Title: Rattus norvegicus Slc25a53 (Mcart1l protein)

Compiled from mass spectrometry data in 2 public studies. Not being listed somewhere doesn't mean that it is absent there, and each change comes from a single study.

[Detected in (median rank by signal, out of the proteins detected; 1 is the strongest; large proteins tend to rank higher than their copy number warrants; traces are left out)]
  INS-1E cells: rank 2500 of 10000 (1 study)

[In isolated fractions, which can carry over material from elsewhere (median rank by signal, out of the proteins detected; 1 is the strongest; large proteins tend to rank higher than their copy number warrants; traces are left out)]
  INS-1E cells, membranes: rank 1200 of 9300 (1 study)
  INS-1E cells, nucleus: rank 2300 of 9300 (1 study)

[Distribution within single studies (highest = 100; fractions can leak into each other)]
  fractions of INS-1E cells: membranes 100, whole 42, nucleus 40

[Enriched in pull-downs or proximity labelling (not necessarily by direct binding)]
  anti-HA pull-downs from rat INS-1E cells | Tent5a wild-type pull-down vs uninduced control pull-down | quantified only in Tent5a WT (n=4)
  anti-HA pull-downs from rat INS-1E cells | catalytically inactive Tent5a M1 pull-down vs uninduced control pull-down | quantified only in Tent5a M1 (n=4)

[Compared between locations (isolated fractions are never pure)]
  Rattus norvegicus INS-1E cells | membrane fraction vs total lysate | 1.9-fold higher (n=3)